**Pseudomonas aeruginosa Strictosidine synthase conserved region domain-containing protein (PA1293)**

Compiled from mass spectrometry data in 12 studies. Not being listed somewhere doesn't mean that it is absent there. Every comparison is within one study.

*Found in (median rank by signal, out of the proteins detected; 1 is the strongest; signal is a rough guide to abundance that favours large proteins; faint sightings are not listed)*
* cultured cells (Pseudomonas aeruginosa with Pseudomonas phage WCHPA-P1) | no. 640 of 3400 (1 study)
* cultured cells (Pseudomonas aeruginosa with Pseudomonas phage phiKZ) | no. 1000 of 3000 (2 studies, 790 to 1200)
* cultured cells | no. 990 of 2800 (9 studies, middle half 700 to 1100)
* intracellular in epithelial cells (Pseudomonas aeruginosa with Homo sapiens) | no. 1700 of 4200 (1 study)

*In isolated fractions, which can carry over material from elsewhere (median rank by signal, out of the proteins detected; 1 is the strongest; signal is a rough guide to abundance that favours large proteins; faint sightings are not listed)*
* cultured cells, extracellular vesicles | no. 310 of 1200 (1 study)

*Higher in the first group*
* Pseudomonas aeruginosa clinical isolate LESB58 grown in cation-adjusted Mueller-Hinton broth; carbenicillin (4 h) vs untreated 4 h control: 2.1-fold (n=4)
* Pseudomonas aeruginosa cultured in LB medium to early stationary phase; oxaborole-resistant mutant 5 vs wild type: 1.8-fold (n=4)
* Pseudomonas aeruginosa cultured in LB medium to early stationary phase; oxaborole-resistant mutant 7 vs wild type: 1.8-fold (n=4)
* Pseudomonas aeruginosa cultured in LB medium to early stationary phase; oxaborole-resistant mutant 10 vs wild type: 1.6-fold (n=4)
* Pseudomonas aeruginosa cultured in LB medium to early stationary phase; oxaborole-resistant mutant 11 vs wild type: 2.1-fold (n=4)